**Tb927.11.10740 (vacuolar sorting-associated protein-like, putative) in Trypanosoma brucei**

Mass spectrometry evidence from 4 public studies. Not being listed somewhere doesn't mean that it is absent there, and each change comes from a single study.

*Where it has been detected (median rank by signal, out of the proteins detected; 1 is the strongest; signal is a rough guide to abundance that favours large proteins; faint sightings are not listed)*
cultured cells	rank 2200 of 3700 (2 studies, 2000 to 2500)
bloodstream form	rank 2400 of 3900 (1 study)

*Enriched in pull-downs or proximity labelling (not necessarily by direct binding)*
anti-GFP pull-downs from cryomilled Trypanosoma brucei cells | TbVPS23 pull-down vs untagged control pull-down | quantified only in TbVPS23 bait (n=2)